# korB (2-oxoglutarate oxidoreductase subunit KorB), Mycobacterium tuberculosis

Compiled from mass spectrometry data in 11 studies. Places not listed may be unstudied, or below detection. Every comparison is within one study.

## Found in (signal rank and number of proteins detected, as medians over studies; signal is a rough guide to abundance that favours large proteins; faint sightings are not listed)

cultured cells  #280 of 2000 (11 studies, middle half 220 to 390)

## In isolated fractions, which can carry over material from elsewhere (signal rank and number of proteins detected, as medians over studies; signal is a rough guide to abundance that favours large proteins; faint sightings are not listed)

cultured cells, culture medium  #210 of 780 (1 study)

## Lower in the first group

DETA/NO (20 h) vs untreated, in Mycobacterium tuberculosis H37Rv cultured in Middlebrook 7H9 broth: 2.5x (n=3)
acid stress pH 4.5 vs pH 6.5, in cell lysate of Mycobacterium tuberculosis clinical isolate S169 cultures: 1.7x (n=3)